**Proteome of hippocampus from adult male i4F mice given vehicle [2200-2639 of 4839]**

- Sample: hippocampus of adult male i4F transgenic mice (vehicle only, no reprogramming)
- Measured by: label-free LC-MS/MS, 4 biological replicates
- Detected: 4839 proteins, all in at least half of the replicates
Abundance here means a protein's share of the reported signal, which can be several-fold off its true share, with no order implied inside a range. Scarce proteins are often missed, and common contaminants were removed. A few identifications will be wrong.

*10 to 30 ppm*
- Aarsd1 [Q3THG9]
- Abcd3 [P55096]
- Abcf1 [Q6P542]
- Abcf3 [Q8K268]
- Abhd10 [Q6PE15]
- Abhd11 [Q8K4F5]
- Abhd4 [Q8VD66]
- Abl2 [Q4JIM5]
- Acbd6 [Q9D061]
- Ache [P21836]
- Acot1 [O55137]
- Acox1 [Q9R0H0]
- Acsl4 [Q9QUJ7]
- Actl6b [Q99MR0]
- Adgrg1 [Q8K209]
- Adi1 [Q99JT9]
- Ahsg [P29699]
- Aldh3b1 [Q80VQ0]
- Amdhd2 [Q8JZV7]
- Ampd3 [O08739]
- Ankrd28 [Q505D1]
- Anpep [P97449]
- Ap3b1 [Q9Z1T1]
- Ap3m1 [Q9JKC8]
- Apbb1 [Q9QXJ1]
- Arfgef1 [G3X9K3]
- Arih1 [Q9Z1K5]
- Arl1 [P61211]
- Arl15 [Q8BGR6]
- Arl2 [Q9D0J4]
- Arsa [P50428]
- Arvcf [P98203]
- Asphd2 [Q80VP9]
- Atg5 [Q99J83]
- Atp13a1 [Q9EPE9]
- Atp6ap2 [Q9CYN9]
- Bag3 [Q9JLV1]
- Bcas3 [Q8CCN5]
- Birc6 [O88738]
- Bri3bp [Q8BXV2]
- Bsdc1 [Q80Y55]
- C2cd4c [Q5HZI2]
- Ca14 [Q9WVT6]
- Cadps [Q80TJ1]
- Carhsp1 [Q9CR86]
- Carm1 [Q9WVG6]
- Carmil1 [Q6EDY6]
- Ccar1 [Q8CH18]
- Ccdc136 [Q3TVA9]
- Ccdc25 [Q78PG9]
- Ccdc88a [Q5SNZ0]
- Ccdc92 [Q8VDN4]
- Ccdc93 [Q7TQK5]
- Ccz1 [Q8C1Y8]
- Cd9 [P40240]
- Cdc42 [P60766]
- Cdkl5 [Q3UTQ8]
- Cdkn2aip [Q8BI72]
- Celsr2 [Q9R0M0]
- Cfap418 [Q3UJP5]
- Chd4 [Q6PDQ2]
- Cherp [Q8CGZ0]
- Chkb [O55229]
- Chm [Q9QXG2]
- Chmp5 [Q9D7S9]
- Chmp6 [P0C0A3]
- Ciapin1 [Q8WTY4]
- Cmas [Q99KK2]
- Cmtm4 [Q8CJ61]
- Coa7 [Q921H9]
- Commd10 [Q8JZY2]
- Commd3 [Q63829]
- Commd9 [Q8K2Q0]
- Comt [O88587]
- Cope [O89079]
- Copg2 [Q9QXK3]
- Coq7 [P97478]
- Cpd [O89001]
- Cr1l [Q64735]
- Crbn [Q8C7D2]
- Creld1 [Q91XD7]
- Cryzl2 [Q3UNZ8]
- Ctsl [P06797]
- Ctss [O70370]
- Cul4a [Q3TCH7]
- Cyb5a [P56395]
- Cyb5r1 [Q9DB73]
- Dars2 [Q8BIP0]
- Dcaf7 [P61963]
- Dctn6 [Q9WUB4]
- Dcun1d1 [Q9QZ73]
- Ddc [O88533]
- Ddhd1 [Q80YA3]
- Des [P31001]
- Desi1 [Q9CQT7]
- Dhodh [O35435]
- Dhrs7 [Q9CXR1]
- Dhx30 [Q99PU8]
- Diaph2 [O70566]
- Dip2b [Q3UH60]
- Dis3l2 [Q8CI75]
- Dlgap4 [B1AZP2]
- Dnajb1 [Q9QYJ3]
- Dnajc9 [Q91WN1]
- Dock10 [Q8BZN6]
- Dock9 [Q8BIK4]
- Dpp7 [Q9ET22]
- Dpp8 [Q80YA7]
- Dpy30 [Q99LT0]
- Drg1 [P32233]
- Dtd1 [Q9DD18]
- Dtx3 [Q80V91]
- Dtymk [P97930]
- Eci2 [Q9WUR2]
- Efnb3 [O35393]
- Ehbp1 [Q69ZW3]
- Eif3h [Q91WK2]
- Elavl2 [Q60899]
- Elmod1 [Q3V1U8]
- Emb [P21995]
- Entpd2 [O55026]
- Ephb2 [P54763]
- Ephx2 [P34914]
- Eps8 [Q08509]
- Exoc6b [A6H5Z3]
- Fam114a2 [Q8VE88]
- Fam169a [Q5XG69]
- Fam210a [Q8BGY7]
- Fbl [P35550]
- Fbll1 [Q80WS3]
- Fcsk [Q7TMC8]
- Fdx2 [Q9CPW2]
- Fez1 [Q8K0X8]
- Fgf1 [P61148]
- Fn1 [P11276]
- Folh1 [O35409]
- Fry [E9Q8I9]
- G6pdx [Q00612]
- Gabra2 [P26048]
- Galnt2 [Q6PB93]
- Gcc2 [Q8CHG3]
- Gcsh [Q91WK5]
- Gfer [P56213]
- Gfm2 [Q8R2Q4]
- Gga1 [Q8R0H9]
- Gmppa [Q922H4]
- Gmpr2 [Q99L27]
- Gnb4 [P29387]
- Gng5 [Q80SZ7]
- Golga1 [Q9CW79]
- Golga3 [P55937]
- Gprc5b [Q923Z0]
- Gpt2 [Q8BGT5]
- Gstt1 [Q64471]
- H2az1 [P0C0S6]
- Hapln3 [Q80WM5]
- Hbs1l [Q69ZS7]
- Hccs [P53702]
- Hcn1 [O88704]
- Hectd1 [Q69ZR2]
- Hid1 [Q8R1F6]
- Hint3 [Q9CPS6]
- Hnrnpul1 [Q8VDM6]
- Hsdl1 [Q8BTX9]
- Hsdl2 [Q2TPA8]
- Hspa12b [Q9CZJ2]
- Hspbp1 [Q99P31]
- Htra1 [Q9R118]
- Htt [P42859]
- Iba57 [Q8CAK1]
- Ica1 [P97411]
- Ifit3 [Q64345]
- Ift22 [Q9DAI2]
- Igtp [Q9DCE9]
- Iigp1 [Q9QZ85]
- Inpp5a [Q7TNC9]
- Inpp5j [P59644]
- Iqgap1 [Q9JKF1]
- Isoc1 [Q91V64]
- Itfg1 [Q99KW9]
- Itga6 [Q61739]
- Itgb8 [Q0VBD0]
- Itm2b [O89051]
- Itm2c [Q91VK4]
- Itsn1 [Q9Z0R4]
- Jcad [Q5DTX6]
- Katnal1 [Q8K0T4]
- Kcna1 [P16388]
- Kcnj10 [Q9JM63]
- Kctd4 [Q9D7X1]
- Kif3b [Q61771]
- Kpna1 [Q60960]
- Kpna6 [O35345]
- Kras [P32883]
- Lactb2 [Q99KR3]
- Lamb1 [P02469]
- Lamp2 [P17047]
- Lamtor5 [Q9D1L9]
- Lars2 [Q8VDC0]
- Lclat1 [Q3UN02]
- Lrrc8a [Q80WG5]
- Lrrfip1 [Q3UZ39]
- Lrrtm1 [Q8K377]
- Lsm6 [P62313]
- Lsm8 [Q6ZWM4]
- Lyplal1 [Q3UFF7]
- Lysmd1 [Q9D0E3]
- Lysmd2 [Q9D7V2]
- Lzic [Q8K3C3]
- Macroh2a2 [Q8CCK0]
- Maged1 [Q9QYH6]
- Map2k6 [P70236]
- Mapk10 [Q61831]
- Mapt [P10637]
- Marcksl1 [P28667]
- Mark1 [Q8VHJ5]
- Mast3 [Q3U214]
- Mcam [Q8R2Y2]
- Mcat [Q8R3F5]
- Mesd [Q9ERE7]
- Metap1 [Q8BP48]
- Mettl26 [Q9DCS2]
- Mfap1a [C0HKD8]
- Micos10 [Q7TNS2]
- Mkln1 [O89050]
- Mpdz [Q8VBX6]
- Mrpl13 [Q9D1P0]
- Mrpl23 [O35972]
- Mrpl39 [Q9JKF7]
- Mrps22 [Q9CXW2]
- Mrps27 [Q8BK72]
- Mrrf [Q9D6S7]
- Mta2 [Q9R190]
- Mtfp1 [Q9CRB8]
- Mtmr7 [Q9Z2C9]
- Mtss2 [Q6P9S0]
- Mturn [Q8CGA4]
- Myo1d [Q5SYD0]
- Nanp [Q9CPT3]
- Nck1 [Q99M51]
- Ncstn [P57716]
- Ndel1 [Q9ERR1]
- Ndrg2 [Q9QYG0]
- Ndufa3 [Q9CQ91]
- Ndufaf2 [Q59J78]
- Necap2 [Q9D1J1]
- Nenf [Q9CQ45]
- Nhsl2 [B1AXH1]
- Nlrx1 [Q3TL44]
- Nmral1 [Q8K2T1]
- Nmt2 [O70311]
- Npl [Q9DCJ9]
- Nqo2 [Q9JI75]
- Nrip2 [Q9JHR9]
- Nrp2 [O35375]
- Nt5c2 [Q3V1L4]
- Nucks1 [Q80XU3]
- Nudcd1 [Q6PIP5]
- Osbpl2 [Q8BX94]
- Osbpl8 [B9EJ86]
- Otud6b [Q8K2H2]
- Pa2g4 [P50580]
- Pabpn1 [Q8CCS6]
- Pacs2 [Q3V3Q7]
- Palmd [Q9JHU2]
- Pbp2 [Q8VIN1]
- Pcbd2 [Q9CZL5]
- Pcbp2 [Q61990]
- Pcbp3 [P57722]
- Pcyox1l [Q8C7K6]
- Pde6d [O55057]
- Pdlim4 [P70271]
- Phaf1 [Q922R1]
- Phkb [Q7TSH2]
- Pi4k2a [Q2TBE6]
- Pick1 [Q62083]
- Pik3c3 [Q6PF93]
- Pkp2 [Q9CQ73]
- Plekhg5 [Q66T02]
- Pnpla8 [Q8K1N1]
- Pomgnt2 [Q8BW41]
- Ppat [Q8CIH9]
- Ppm1b [P36993]
- Ppp1r13b [Q62415]
- Ppp2cb [P62715]
- Ppp2r2d [Q925E7]
- Ppp6r1 [Q7TSI3]
- Pptc7 [Q6NVE9]
- Preb [Q9WUQ2]
- Prkaa1 [Q5EG47]
- Prkaa2 [Q8BRK8]
- Psme3 [P61290]
- Psmf1 [Q8BHL8]
- Ptcd3 [Q14C51]
- Ptpn4 [Q9WU22]
- Ptpre [P49446]
- Ptprj [Q64455]
- Ptprn [Q60673]
- Qrsl1 [Q9CZN8]
- Rab23 [P35288]
- Rabgap1 [A2AWA9]
- Rabgef1 [Q9JM13]
- Rabggtb [P53612]
- Rabif [Q91X96]
- Rac3 [P60764]
- Rae1 [Q8C570]
- Ralbp1 [Q62172]
- Raly [Q64012]
- Rap1gap2 [Q5SVL6]
- Rap2a [Q80ZJ1]
- Rbm12 [Q8R4X3]
- Rbm25 [B2RY56]
- Rbsn [Q80Y56]
- Reep5 [Q60870]
- Rexo2 [Q9D8S4]
- Rftn2 [Q8CHX7]
- Rgs10 [Q9CQE5]
- Rgs12 [Q8CGE9]
- Rgs17 [Q9QZB0]
- Rilpl1 [Q9JJC6]
- Rit2 [P70425]
- Rmc1 [Q8VC42]
- Rnf7 [Q9WTZ1]
- Rpl19 [P84099]
- Rpl24 [Q8BP67]
- Rpl36a [P83882]
- Rpl39 [P62892]
- Rps29 [P62274]
- Rtn4ip1 [Q924D0]
- Rwdd1 [Q9CQK7]
- Sardh [Q99LB7]
- Scn1b [P97952]
- Scyl2 [Q8CFE4]
- Sdhc [Q9CZB0]
- Seh1l [Q8R2U0]
- Selenbp1 [P17563]
- Selenof [Q9ERR7]
- Selenom [Q8VHC3]
- Selenoo [Q9DBC0]
- Serpina1a [P07758]
- Serpina1d [Q00897]
- Serpinc1 [P32261]
- Serpine2 [Q07235]
- Serpinh1 [P19324]
- Sgsm1 [Q8BPQ7]
- Shank3 [Q4ACU6]
- Shisa6 [Q3UH99]
- Sirt5 [Q8K2C6]
- Skic8 [Q9ERF3]
- Slc1a4 [O35874]
- Slc25a10 [Q9QZD8]
- Slc27a1 [Q60714]
- Slc30a1 [Q60738]
- Slc30a9 [Q5IRJ6]
- Slc38a3 [Q9DCP2]
- Sltm [Q8CH25]
- Smc1a [Q9CU62]
- Smpd1 [Q04519]
- Smyd5 [Q3TYX3]
- Snap47 [Q8R570]
- Snrnp70 [Q62376]
- Snrpd1 [P62315]
- Snw1 [Q9CSN1]
- Snx15 [Q91WE1]
- Sphk2 [Q9JIA7]
- Spon1 [Q8VCC9]
- Spryd4 [Q91WK1]
- Spta1 [P08032]
- Srp54 [P14576]
- Srp9 [P49962]
- Srsf4 [Q8VE97]
- Ssr1 [Q9CY50]
- Ssrp1 [Q08943]
- Stat3 [P42227]
- Stau1 [Q9Z108]
- Stk38l [Q7TSE6]
- Stmn3 [O70166]
- Stx16 [Q8BVI5]
- Stx17 [Q9D0I4]
- Sugp2 [Q8CH09]
- Sumo1 [P63166]
- Supv3l1 [Q80YD1]
- Surf4 [Q64310]
- Svop [Q8BFT9]
- Tanc1 [Q0VGY8]
- Tango2 [P54797]
- Tars2 [Q3UQ84]
- Tbc1d15 [Q9CXF4]
- Tbce [Q8CIV8]
- Tbcel [Q8C5W3]
- Tcea1 [P10711]
- Tceal5 [Q8CCT4]
- Tcp11l1 [Q8BTG3]
- Thtpa [Q8JZL3]
- Thumpd1 [Q99J36]
- Tial1 [P70318]
- Tk2 [Q9R088]
- Tm9sf2 [P58021]
- Tm9sf4 [Q8BH24]
- Tmed10 [Q9D1D4]
- Tmed9 [Q99KF1]
- Tmem263 [Q9DAM7]
- Tmem35a [Q9D328]
- Tns1 [E9Q0S6]
- Top2b [Q64511]
- Tph2 [Q8CGV2]
- Tpp2 [Q64514]
- Traf3 [Q60803]
- Trappc1 [Q5NCF2]
- Trappc12 [Q8K2L8]
- Trappc6b [Q9D289]
- Ttc1 [Q91Z38]
- Tubgcp2 [Q921G8]
- U2surp [Q6NV83]
- Ube2d3 [P61079]
- Ube2v1 [Q9CZY3]
- Ube3c [Q80U95]
- Ube4b [Q9ES00]
- Ubfd1 [Q78JW9]
- Ubl5 [Q9EPV8]
- Uckl1 [Q91YL3]
- Umps [P13439]
- Uros [P51163]
- Usp10 [P52479]
- Usp4 [P35123]
- Usp8 [Q80U87]
- Usp9y [F8VPU6]
- Vamp7 [P70280]
- Vasp [P70460]
- Vps36 [Q91XD6]
- Vps4b [P46467]
- Wasf2 [Q8BH43]
- Wdr44 [Q6NVE8]
- Wdr45 [Q91VM3]
- Wdr91 [Q7TMQ7]
- Zbtb18 [Q9WUK6]
- Znf207 [Q9JMD0]
- Znf326 [O88291]
- Zyx [Q62523]
- Zzef1 [Q5SSH7]